**COL4A1 Collagen type IV alpha 1 chain in Sus scrofa**

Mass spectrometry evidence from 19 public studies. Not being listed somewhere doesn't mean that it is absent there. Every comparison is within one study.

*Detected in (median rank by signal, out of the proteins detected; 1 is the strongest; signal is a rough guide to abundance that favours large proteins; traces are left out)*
* glomerulus  #81 of 1400 (1 study)
* cartilage  #28 of 54 (1 study)
* lung lower lobe  #370 of 3200 (1 study)
* lung upper lobe  #500 of 2900 (1 study)
* breast  #460 of 2200 (1 study)
* pancreas  #800 of 6500 (2 studies, 730 to 860)
* heart left ventricle  #520 of 2400 (2 studies, 460 to 580)
* lung  #960 of 4200 (2 studies, 520 to 1400)
* skeletal muscle  #810 of 1900 (2 studies, 320 to 1300)
* longissimus dorsi muscle  #1500 of 5100 (1 study)
* fermented sausage (Sus scrofa with Lactococcus lactis)  #1000 of 1900 (1 study)
* granulosa cells  #1900 of 3700 (2 studies, 1800 to 1900)
* anterior pituitary cells  #3800 of 6400 (1 study)

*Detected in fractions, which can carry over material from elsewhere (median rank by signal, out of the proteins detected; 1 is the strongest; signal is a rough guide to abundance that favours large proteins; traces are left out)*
* heart, extracellular matrix  #16 of 530 (1 study)
* stomach, decellularized extracellular matrix  #25 of 660 (1 study)
* breast, decellularized extracellular matrix  #43 of 1300 (1 study)

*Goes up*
* abdominal sepsis with early APRV vs sham laparotomy [blood plasma of female Yorkshire pigs depleted of abundant proteins, 36 h into the experiment]: 2.6-fold (n=4)

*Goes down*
* 6 months vs 0 months old, large-body Lijiang pigs [longissimus dorsi muscle of large-body Lijiang pigs]: 2.6-fold (n=3)